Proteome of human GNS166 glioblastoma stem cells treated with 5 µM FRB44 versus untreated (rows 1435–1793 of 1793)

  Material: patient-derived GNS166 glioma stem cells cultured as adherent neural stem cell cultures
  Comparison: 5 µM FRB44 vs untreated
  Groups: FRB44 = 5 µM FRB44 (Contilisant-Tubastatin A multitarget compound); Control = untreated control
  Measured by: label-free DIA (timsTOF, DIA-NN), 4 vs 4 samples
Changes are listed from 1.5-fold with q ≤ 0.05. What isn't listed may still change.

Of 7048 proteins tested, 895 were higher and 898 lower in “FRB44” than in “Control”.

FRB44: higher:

| Symbol | Protein | Fold |
| --- | --- | --- |
| SAMHD1 | Deoxynucleoside triphosphate triphosphohydrolase SAMHD1 | 1.6x |
| NASP | Nuclear autoantigenic sperm protein | 1.6x |
| PPP1R12A | Protein phosphatase 1 regulatory subunit 12A | 1.6x |
| PDZD8 | PDZ domain-containing protein 8 | 1.6x |
| ABCD1 | ATP-binding cassette sub-family D member 1 | 1.6x |
| MRPS33 | Small ribosomal subunit protein mS33 | 1.6x |
| NDUFAF7 | Protein arginine methyltransferase NDUFAF7, mitochondrial | 1.6x |
| SPAG1 | Sperm-associated antigen 1 | 1.6x |
| TM2D3 | TM2 domain-containing protein 3 | 1.6x |
| CHMP2B | Charged multivesicular body protein 2b | 1.6x |
| DNAJB6 | DnaJ homolog subfamily B member 6 | 1.6x |
| MIEF1 | Mitochondrial dynamics protein MIEF1 | 1.6x |
| DKK3 | Dickkopf-related protein 3 | 1.6x |
| ABHD6 | Monoacylglycerol lipase ABHD6 | 1.6x |
| ROBO1 | Roundabout homolog 1 | 1.6x |
| PLBD2 | Putative phospholipase B-like 2 | 1.6x |
| TRIM36 | E3 ubiquitin-protein ligase TRIM36 | 1.6x |
| MYO1E | Unconventional myosin-Ie | 1.6x |
| OGFRL1 | Opioid growth factor receptor-like protein 1 | 1.6x |
| OAT | Ornithine aminotransferase, mitochondrial | 1.6x |
| ACSS3 | Acyl-CoA synthetase short-chain family member 3, mitochondrial | 1.6x |
| DUSP23 | Dual specificity protein phosphatase 23 | 1.6x |
| ATP7A | Copper-transporting ATPase 1 | 1.6x |
| SPICE1 | Spindle and centriole-associated protein 1 | 1.6x |
| LNPK | Endoplasmic reticulum junction formation protein lunapark | 1.6x |
| LIMCH1 | LIM and calponin homology domains-containing protein 1 | 1.6x |
| LYSMD3 | LysM and putative peptidoglycan-binding domain-containing protein 3 | 1.6x |
| PMM2 | Phosphomannomutase 2 | 1.6x |
| AP1S2 | AP-1 complex subunit sigma-2 | 1.6x |
| TMED10 | Transmembrane emp24 domain-containing protein 10 | 1.6x |
| CHLSN | Protein cholesin | 1.6x |
| SLBP | Histone RNA hairpin-binding protein | 1.6x |
| RPS19BP1 | Active regulator of SIRT1 | 1.6x |
| AUH | Methylglutaconyl-CoA hydratase, mitochondrial | 1.6x |
| TTC21B | Tetratricopeptide repeat protein 21B | 1.6x |
| RPS6 | Small ribosomal subunit protein eS6 | 1.6x |
| PLAT | Tissue-type plasminogen activator | 1.6x |
| DGAT1 | Diacylglycerol O-acyltransferase 1 | 1.6x |
| HK1 | Hexokinase-1 | 1.6x |
| RABGAP1L | Rab GTPase-activating protein 1-like | 1.6x |
| COX11 | Cytochrome c oxidase assembly protein COX11, mitochondrial | 1.6x |
| PINX1 | PIN2/TERF1-interacting telomerase inhibitor 1 | 1.6x |
| PPM1G | Protein phosphatase 1G | 1.6x |
| EPS15 | Epidermal growth factor receptor substrate 15 | 1.6x |
| AGPAT4 | 1-acyl-sn-glycerol-3-phosphate acyltransferase delta | 1.6x |
| ZNF622 | Cytoplasmic 60S subunit biogenesis factor ZNF622 | 1.6x |
| GSTM2 | Glutathione S-transferase Mu 2 | 1.6x |
| ITPR2 | Inositol 1,4,5-trisphosphate-gated calcium channel ITPR2 | 1.6x |
| PRPS2 | Ribose-phosphate pyrophosphokinase 2 | 1.6x |
| PKM | Pyruvate kinase PKM | 1.6x |
| PACSIN2 | Protein kinase C and casein kinase substrate in neurons protein 2 | 1.6x |
| LYRM7 | Complex III assembly factor LYRM7 | 1.6x |
| RB1CC1 | RB1-inducible coiled-coil protein 1 | 1.6x |
| TBC1D13 | TBC1 domain family member 13 | 1.6x |
| GMPR | GMP reductase 1 | 1.6x |
| RTN3 | Reticulon-3 | 1.6x |
| ABTB2 | Ankyrin repeat and BTB/POZ domain-containing protein 2 | 1.6x |
| TRIM3 | Tripartite motif-containing protein 3 | 1.6x |
| HERC5 | E3 ISG15--protein ligase HERC5 | 1.6x |
| ARRB2 | Beta-arrestin-2 | 1.6x |
| LACTB | Serine beta-lactamase-like protein LACTB, mitochondrial | 1.6x |
| MICU1 | Calcium uptake protein 1, mitochondrial | 1.6x |
| RAP1GDS1 | Rap1 GTPase-GDP dissociation stimulator 1 | 1.6x |
| CFL1 | Cofilin-1 | 1.6x |
| CCDC91 | Coiled-coil domain-containing protein 91 | 1.6x |
| TUT7 | Terminal uridylyltransferase 7 | 1.6x |
| LAMB1 | Laminin subunit beta-1 | 1.6x |
| GCHFR | GTP cyclohydrolase 1 feedback regulatory protein | 1.6x |
| DDX27 | Probable ATP-dependent RNA helicase DDX27 | 1.6x |
| RAD50 | DNA repair protein RAD50 | 1.6x |
| MINPP1 | Multiple inositol polyphosphate phosphatase 1 | 1.6x |
| PHF3 | PHD finger protein 3 | 1.5x |
| AMPD2 | AMP deaminase 2 | 1.5x |
| SPINT1 | Kunitz-type protease inhibitor 1 | 1.5x |
| CDKL5 | Cyclin-dependent kinase-like 5 | 1.5x |
| MIF4GD | MIF4G domain-containing protein | 1.5x |
| EIF4H | Eukaryotic translation initiation factor 4H | 1.5x |
| DIAPH1 | Protein diaphanous homolog 1 | 1.5x |
| TRIP10 | Cdc42-interacting protein 4 | 1.5x |
| ACAP2 | Arf-GAP with coiled-coil, ANK repeat and PH domain-containing protein 2 | 1.5x |
| AK1 | Adenylate kinase isoenzyme 1 | 1.5x |
| RDX | Radixin | 1.5x |
| NOMO2 | BOS complex subunit NOMO2 | 1.5x |
| STIM2 | Stromal interaction molecule 2 | 1.5x |
| STOM | Stomatin | 1.5x |
| GNAI3 | Guanine nucleotide-binding protein G(i) subunit alpha-3 | 1.5x |
| TECPR1 | Tectonin beta-propeller repeat-containing protein 1 | 1.5x |
| NXN | Nucleoredoxin | 1.5x |
| PLPP2 | Phospholipid phosphatase 2 | 1.5x |
| PFDN2 | Prefoldin subunit 2 | 1.5x |
| ANXA6 | Annexin A6 | 1.5x |
| DAAM1 | Disheveled-associated activator of morphogenesis 1 | 1.5x |
| KLHL25 | Kelch-like protein 25 | 1.5x |
| CCDC82 | Coiled-coil domain-containing protein 82 | 1.5x |
| GLIPR2 | Golgi-associated plant pathogenesis-related protein 1 | 1.5x |
| NKRF | NF-kappa-B-repressing factor | 1.5x |
| PI4K2A | Phosphatidylinositol 4-kinase type 2-alpha | 1.5x |
| NUCB1 | Nucleobindin-1 | 1.5x |
| SLC30A9 | Proton-coupled zinc antiporter SLC30A9, mitochondrial | 1.5x |
| L2HGDH | L-2-hydroxyglutarate dehydrogenase, mitochondrial | 1.5x |
| MACIR | Macrophage immunometabolism regulator | 1.5x |
| CAP1 | Adenylyl cyclase-associated protein 1 | 1.5x |
| ZFYVE27 | Protrudin | 1.5x |
| TCAF1 | TRPM8 channel-associated factor 1 | 1.5x |
| SESN3 | Sestrin-3 | 1.5x |
| PALS2 | Protein PALS2 | 1.5x |
| HTRA2 | Serine protease HTRA2, mitochondrial | 1.5x |
| MAP1B | Microtubule-associated protein 1B | 1.5x |
| KPNA4 | Importin subunit alpha-3 | 1.5x |
| CPD | Carboxypeptidase D | 1.5x |
| PLXND1 | Plexin-D1 | 1.5x |
| ZFYVE19 | Abscission/NoCut checkpoint regulator | 1.5x |
| AAMP | Angio-associated migratory cell protein | 1.5x |
| BICC1 | Protein bicaudal C homolog 1 | 1.5x |
| STK3 | Serine/threonine-protein kinase 3 | 1.5x |
| MTM1 | Myotubularin | 1.5x |
| INPP5F | Phosphatidylinositide phosphatase SAC2 | 1.5x |
| PSMB7 | Proteasome subunit beta type-7 | 1.5x |
| NCBP1 | Nuclear cap-binding protein subunit 1 | 1.5x |
| NAMPT | Nicotinamide phosphoribosyltransferase | 1.5x |
| EPB41L5 | Band 4.1-like protein 5 | 1.5x |
| RPAP3 | RNA polymerase II-associated protein 3 | 1.5x |
| DZIP1 | Cilium assembly protein DZIP1 | 1.5x |
| ETFDH | Electron transfer flavoprotein-ubiquinone oxidoreductase, mitochondrial | 1.5x |
| CD55 | Complement decay-accelerating factor | 1.5x |
| PIN4 | Peptidyl-prolyl cis-trans isomerase NIMA-interacting 4 | 1.5x |
| PCCA | Propionyl-CoA carboxylase alpha chain, mitochondrial | 1.5x |
| ATP1B3 | Sodium/potassium-transporting ATPase subunit beta-3 | 1.5x |
| GLCE | D-glucuronyl C5-epimerase | 1.5x |
| BRI3BP | BRI3-binding protein | 1.5x |
| CAMK4 | Calcium/calmodulin-dependent protein kinase type IV | 1.5x |
| PNPO | Pyridoxine-5'-phosphate oxidase | 1.5x |
| ALG11 | GDP-Man:Man(3)GlcNAc(2)-PP-Dol alpha-1,2-mannosyltransferase | 1.5x |
| CHID1 | Chitinase domain-containing protein 1 | 1.5x |
| GDI1 | Rab GDP dissociation inhibitor alpha | 1.5x |
| NRDC | Nardilysin | 1.5x |
| FRYL | Protein furry homolog-like | 1.5x |
| TBC1D20 | TBC1 domain family member 20 | 1.5x |
| PAXX | Protein PAXX | 1.5x |
| CAST | Calpastatin | 1.5x |
| NMT2 | Glycylpeptide N-tetradecanoyltransferase 2 | 1.5x |
| BTBD10 | BTB/POZ domain-containing protein 10 | 1.5x |
| UGT8 | 2-hydroxyacylsphingosine 1-beta-galactosyltransferase | 1.5x |
| SORL1 | Sortilin-related receptor | 1.5x |
| KIF2A | Kinesin-like protein KIF2A | 1.5x |
| RMDN1 | Regulator of microtubule dynamics protein 1 | 1.5x |
| ORC1 | Origin recognition complex subunit 1 | 1.5x |
| PRDX6 | Peroxiredoxin-6 | 1.5x |
| PCTP | Phosphatidylcholine transfer protein | 1.5x |
| MRPS21 | Small ribosomal subunit protein bS21m | 1.5x |
| FTSJ3 | pre-rRNA 2'-O-ribose RNA methyltransferase FTSJ3 | 1.5x |
| KIFAP3 | Kinesin-associated protein 3 | 1.5x |
| PITPNB | Phosphatidylinositol transfer protein beta isoform | 1.5x |
| HCCS | Holocytochrome c-type synthase | 1.5x |
| HLTF | Helicase-like transcription factor | 1.5x |
| CMAS | N-acylneuraminate cytidylyltransferase | 1.5x |
| PTAR1 | Protein prenyltransferase alpha subunit repeat-containing protein 1 | 1.5x |
| SLC33A1 | Acetyl-coenzyme A transporter 1 | 1.5x |
| HK2 | Hexokinase-2 | 1.5x |
| ATP6V0D1 | V-type proton ATPase subunit d 1 | 1.5x |
| PPP2CB | Serine/threonine-protein phosphatase 2A catalytic subunit beta isoform | 1.5x |
| PSAP | Prosaposin | 1.5x |
| MRPS15 | Small ribosomal subunit protein uS15m | 1.5x |

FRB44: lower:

| Gene | Description | Fold |
| --- | --- | --- |
| SENP7 | Sentrin-specific protease 7 | 1.6x |
| SLC27A3 | Long-chain fatty acid transport protein 3 | 1.6x |
| DNAAF5 | Dynein axonemal assembly factor 5 | 1.6x |
| RPL8 | Large ribosomal subunit protein uL2 | 1.6x |
| NDUFA9 | NADH dehydrogenase [ubiquinone] 1 alpha subcomplex subunit 9, mitochondrial | 1.6x |
| PSMB8 | Proteasome subunit beta type-8 | 1.6x |
| SOX2 | Transcription factor SOX-2 | 1.6x |
| AHNAK | Neuroblast differentiation-associated protein AHNAK | 1.6x |
| PHF5A | PHD finger-like domain-containing protein 5A | 1.6x |
| SHISA4 | Protein shisa-4 | 1.6x |
| SLC25A29 | Mitochondrial basic amino acids transporter | 1.6x |
| CHAF1B | Chromatin assembly factor 1 subunit B | 1.6x |
| COQ6 | Ubiquinone biosynthesis monooxygenase COQ6, mitochondrial | 1.6x |
| PANK4 | 4'-phosphopantetheine phosphatase | 1.6x |
| RAF1 | RAF proto-oncogene serine/threonine-protein kinase | 1.6x |
| MPHOSPH10 | U3 small nucleolar ribonucleoprotein protein MPP10 | 1.6x |
| SYNC | Syncoilin | 1.6x |
| RPS6KA4 | Ribosomal protein S6 kinase alpha-4 | 1.6x |
| HMMR | Hyaluronan mediated motility receptor | 1.6x |
| DEK | Protein DEK | 1.6x |
| PAFAH2 | Platelet-activating factor acetylhydrolase 2, cytoplasmic | 1.6x |
| TOMM22 | Mitochondrial import receptor subunit TOM22 homolog | 1.6x |
| NCOR2 | Nuclear receptor corepressor 2 | 1.6x |
| CHAF1A | Chromatin assembly factor 1 subunit A | 1.6x |
| DCTN4 | Dynactin subunit 4 | 1.6x |
| ZMYM3 | Zinc finger MYM-type protein 3 | 1.6x |
| SLC25A15 | Mitochondrial ornithine transporter 1 | 1.6x |
| AKAP8 | A-kinase anchor protein 8 | 1.6x |
| DPF2 | Zinc finger protein ubi-d4 | 1.6x |
| ARHGAP23 | Rho GTPase-activating protein 23 | 1.6x |
| SPPL2A | Signal peptide peptidase-like 2A | 1.6x |
| MYADM | Myeloid-associated differentiation marker | 1.6x |
| PRRC2A | Protein PRRC2A | 1.6x |
| LPGAT1 | Acyl-CoA:lysophosphatidylglycerol acyltransferase 1 | 1.6x |
| HECTD4 | Probable E3 ubiquitin-protein ligase HECTD4 | 1.6x |
| EGFR | Epidermal growth factor receptor | 1.6x |
| SLC20A2 | Sodium-dependent phosphate transporter 2 | 1.6x |
| RABEP2 | Rab GTPase-binding effector protein 2 | 1.6x |
| HIRA | Protein HIRA | 1.6x |
| STRN4 | Striatin-4 | 1.6x |
| MYO19 | Unconventional myosin-XIX | 1.6x |
| RPL32 | Large ribosomal subunit protein eL32 | 1.6x |
| DUSP12 | Dual specificity protein phosphatase 12 | 1.6x |
| DUS3L | tRNA-dihydrouridine(47) synthase [NAD(P)(+)]-like | 1.6x |
| PHAX | Phosphorylated adapter RNA export protein | 1.6x |
| TIMM17B | Mitochondrial import inner membrane translocase subunit Tim17-B | 1.6x |
| CHTOP | Chromatin target of PRMT1 protein | 1.6x |
| DCAF7 | DDB1- and CUL4-associated factor 7 | 1.6x |
| ACP2 | Lysosomal acid phosphatase | 1.6x |
| KLHDC4 | Kelch domain-containing protein 4 | 1.6x |
| ZC3H14 | Zinc finger CCCH domain-containing protein 14 | 1.6x |
| EXOSC4 | Exosome complex component RRP41 | 1.6x |
| MRPL11 | Large ribosomal subunit protein uL11m | 1.6x |
| TRAPPC11 | Trafficking protein particle complex subunit 11 | 1.6x |
| POP4 | Ribonuclease P protein subunit p29 | 1.6x |
| EMP3 | Epithelial membrane protein 3 | 1.6x |
| RSL1D1 | Ribosomal L1 domain-containing protein 1 | 1.6x |
| VIRMA | Protein virilizer homolog | 1.6x |
| MT-CYB | Cytochrome b | 1.6x |
| CNOT9 | CCR4-NOT transcription complex subunit 9 | 1.6x |
| UGDH | UDP-glucose 6-dehydrogenase | 1.6x |
| NRP2 | Neuropilin-2 | 1.6x |
| PTPN14 | Tyrosine-protein phosphatase non-receptor type 14 | 1.6x |
| MTFP1 | Mitochondrial fission process protein 1 | 1.6x |
| PICK1 | PRKCA-binding protein | 1.6x |
| CD109 | CD109 antigen | 1.6x |
| IBA57 | Iron-sulfur cluster assembly factor IBA57, mitochondrial | 1.6x |
| TRMT61A | tRNA (adenine(58)-N(1))-methyltransferase catalytic subunit TRMT61A | 1.6x |
| FADS1 | Acyl-CoA (8-3)-desaturase | 1.6x |
| FEN1 | Flap endonuclease 1 | 1.6x |
| OVCA2 | Esterase OVCA2 | 1.6x |
| NCBP2AS2 | Protein NCBP2AS2 | 1.6x |
| MTA2 | Metastasis-associated protein MTA2 | 1.6x |
| MRPS16 | Small ribosomal subunit protein bS16m | 1.6x |
| DERPC | Decreased expression in renal and prostate cancer protein | 1.6x |
| INTS15 | Integrator complex subunit 15 | 1.6x |
| SF3B5 | Splicing factor 3B subunit 5 | 1.6x |
| SMDT1 | Essential MCU regulator, mitochondrial | 1.6x |
| DUS2 | tRNA-dihydrouridine(20) synthase [NAD(P)+]-like | 1.6x |
| NUDT16L1 | Tudor-interacting repair regulator protein | 1.6x |
| NCSTN | Nicastrin | 1.6x |
| MID1IP1 | Mid1-interacting protein 1 | 1.6x |
| TPST2 | Protein-tyrosine sulfotransferase 2 | 1.6x |
| KDM5C | Lysine-specific demethylase 5C | 1.6x |
| MSRA | Mitochondrial peptide methionine sulfoxide reductase | 1.6x |
| ANAPC2 | Anaphase-promoting complex subunit 2 | 1.6x |
| DMAC1 | Distal membrane-arm assembly complex protein 1 | 1.6x |
| OGT | UDP-N-acetylglucosamine--peptide N-acetylglucosaminyltransferase 110 kDa subunit | 1.6x |
| CEP43 | Centrosomal protein 43 | 1.6x |
| GOLGA1 | Golgin subfamily A member 1 | 1.6x |
| CHRAC1 | Chromatin accessibility complex protein 1 | 1.6x |
| HDAC3 | Histone deacetylase 3 | 1.6x |
| CUEDC1 | CUE domain-containing protein 1 | 1.6x |
| DGKE | Diacylglycerol kinase epsilon | 1.6x |
| MSI1 | RNA-binding protein Musashi homolog 1 | 1.6x |
| HMGCS1 | Hydroxymethylglutaryl-CoA synthase, cytoplasmic | 1.6x |
| PSMC3IP | Homologous-pairing protein 2 homolog | 1.6x |
| NTM | Neurotrimin | 1.6x |
| TRAF5 | TNF receptor-associated factor 5 | 1.6x |
| DYNLT1 | Dynein light chain Tctex-type 1 | 1.6x |
| POLR3A | DNA-directed RNA polymerase III subunit RPC1 | 1.5x |
| RCC1L | RCC1-like G exchanging factor-like protein | 1.5x |
| MTCL2 | Microtubule cross-linking factor 2 | 1.5x |
| IFT172 | Intraflagellar transport protein 172 homolog | 1.5x |
| STK11 | Serine/threonine-protein kinase STK11 | 1.5x |
| PPIL3 | Peptidyl-prolyl cis-trans isomerase-like 3 | 1.5x |
| SMTN | Smoothelin | 1.5x |
| ZDHHC5 | Palmitoyltransferase ZDHHC5 | 1.5x |
| NDC80 | Kinetochore protein NDC80 homolog | 1.5x |
| GTF3C2 | General transcription factor 3C polypeptide 2 | 1.5x |
| RIPOR1 | Rho family-interacting cell polarization regulator 1 | 1.5x |
| EPHX4 | Epoxide hydrolase 4 | 1.5x |
| DDT | D-dopachrome decarboxylase | 1.5x |
| IFIH1 | Interferon-induced helicase C domain-containing protein 1 | 1.5x |
| RPF1 | Ribosome production factor 1 | 1.5x |
| TSR1 | Pre-rRNA-processing protein TSR1 homolog | 1.5x |
| ITGA4 | Integrin alpha-4 | 1.5x |
| CHD1L | Chromodomain-helicase-DNA-binding protein 1-like | 1.5x |
| GRB10 | Growth factor receptor-bound protein 10 | 1.5x |
| ZNF148 | Zinc finger protein 148 | 1.5x |
| BCAR1 | Breast cancer anti-estrogen resistance protein 1 | 1.5x |
| JPH2 | Junctophilin-2 | 1.5x |
| CAVIN3 | Caveolae-associated protein 3 | 1.5x |
| PLXNB1 | Plexin-B1 | 1.5x |
| DCP1B | mRNA-decapping enzyme 1B | 1.5x |
| RDH11 | Retinol dehydrogenase 11 | 1.5x |
| GPS2 | G protein pathway suppressor 2 | 1.5x |
| FZR1 | Fizzy-related protein homolog | 1.5x |
| TRIM47 | E3 ubiquitin-protein ligase TRIM47 | 1.5x |
| EXOSC5 | Exosome complex component RRP46 | 1.5x |
| MTCL1 | Microtubule cross-linking factor 1 | 1.5x |
| NFU1 | NFU1 iron-sulfur cluster scaffold homolog, mitochondrial | 1.5x |
| RBM5 | RNA-binding protein 5 | 1.5x |
| ALKBH3 | Alpha-ketoglutarate-dependent dioxygenase alkB homolog 3 | 1.5x |
| PPP1R37 | Protein phosphatase 1 regulatory subunit 37 | 1.5x |
| RNF149 | E3 ubiquitin-protein ligase RNF149 | 1.5x |
| BABAM1 | BRISC and BRCA1-A complex member 1 | 1.5x |
| MED16 | Mediator of RNA polymerase II transcription subunit 16 | 1.5x |
| CCP110 | Centriolar coiled-coil protein of 110 kDa | 1.5x |
| ENTPD6 | Ectonucleoside triphosphate diphosphohydrolase 6 | 1.5x |
| ZNHIT2 | Zinc finger HIT domain-containing protein 2 | 1.5x |
| CGAS | Cyclic GMP-AMP synthase | 1.5x |
| SNTB1 | Beta-1-syntrophin | 1.5x |
| TAF3 | Transcription initiation factor TFIID subunit 3 | 1.5x |
| PSMD5 | 26S proteasome non-ATPase regulatory subunit 5 | 1.5x |
| NR2C2 | Nuclear receptor subfamily 2 group C member 2 | 1.5x |
| BAD | Bcl2-associated agonist of cell death | 1.5x |
| HEATR3 | HEAT repeat-containing protein 3 | 1.5x |
| UBXN6 | UBX domain-containing protein 6 | 1.5x |
| TMEM214 | Transmembrane protein 214 | 1.5x |
| PXN | Paxillin | 1.5x |
| PARP16 | Protein mono-ADP-ribosyltransferase PARP16 | 1.5x |
| WDR4 | tRNA (guanine-N(7)-)-methyltransferase non-catalytic subunit WDR4 | 1.5x |
| TTC38 | Tetratricopeptide repeat protein 38 | 1.5x |
| DENND5A | DENN domain-containing protein 5A | 1.5x |
| PCF11 | Pre-mRNA cleavage complex 2 protein Pcf11 | 1.5x |
| URB1 | Nucleolar pre-ribosomal-associated protein 1 | 1.5x |
| C1orf122 | Uncharacterized protein C1orf122 | 1.5x |
| RRN3 | RNA polymerase I-specific transcription initiation factor RRN3 | 1.5x |
| RSL24D1 | Probable ribosome biogenesis protein RLP24 | 1.5x |
| FUT11 | GDP-fucose protein O-fucosyltransferase 4 | 1.5x |
| HSPB1 | Heat shock protein beta-1 | 1.5x |
| MRPL33 | Large ribosomal subunit protein bL33m | 1.5x |
| PHF14 | PHD finger protein 14 | 1.5x |
| DCAF1 | DDB1- and CUL4-associated factor 1 | 1.5x |
| KHSRP | Far upstream element-binding protein 2 | 1.5x |
| EXOSC8 | Exosome complex component RRP43 | 1.5x |
| MRGBP | MRG/MORF4L-binding protein | 1.5x |
| SDR39U1 | Epimerase family protein SDR39U1 | 1.5x |
| BSDC1 | BSD domain-containing protein 1 | 1.5x |
| TNPO2 | Transportin-2 | 1.5x |
| LANCL2 | LanC-like protein 2 | 1.5x |
| NAXE | NAD(P)H-hydrate epimerase | 1.5x |
| MGAT4B | Alpha-1,3-mannosyl-glycoprotein 4-beta-N-acetylglucosaminyltransferase B | 1.5x |
| NAGLU | Alpha-N-acetylglucosaminidase | 1.5x |
| LARS2 | Leucine--tRNA ligase, mitochondrial | 1.5x |
| MAGED1 | Melanoma-associated antigen D1 | 1.5x |
| METTL1 | tRNA (guanine-N(7)-)-methyltransferase | 1.5x |
| DNPH1 | 5-hydroxymethyl-dUMP N-hydrolase | 1.5x |
| TCP11L1 | T-complex protein 11-like protein 1 | 1.5x |
| POLR3E | DNA-directed RNA polymerase III subunit RPC5 | 1.5x |
| BUB1B | Mitotic checkpoint serine/threonine-protein kinase BUB1 beta | 1.5x |
| SYNPO | Synaptopodin | 1.5x |
| HSF1 | Heat shock factor protein 1 | 1.5x |
| STAT5B | Signal transducer and activator of transcription 5B | 1.5x |
| SLAIN2 | SLAIN motif-containing protein 2 | 1.5x |
| MBTPS2 | Membrane-bound transcription factor site-2 protease | 1.5x |
| SNRNP40 | U5 small nuclear ribonucleoprotein 40 kDa protein | 1.5x |
| CHST14 | Carbohydrate sulfotransferase 14 | 1.5x |
| LDLR | Low-density lipoprotein receptor | 1.5x |
| CASP2 | Caspase-2 | 1.5x |
| DAXX | Death domain-associated protein 6 | 1.5x |
| SH3GLB1 | Endophilin-B1 | 1.5x |
| LARP1 | La-related protein 1 | 1.5x |
| NEMP1 | Nuclear envelope integral membrane protein 1 | 1.5x |
| GSK3A | Glycogen synthase kinase-3 alpha | 1.5x |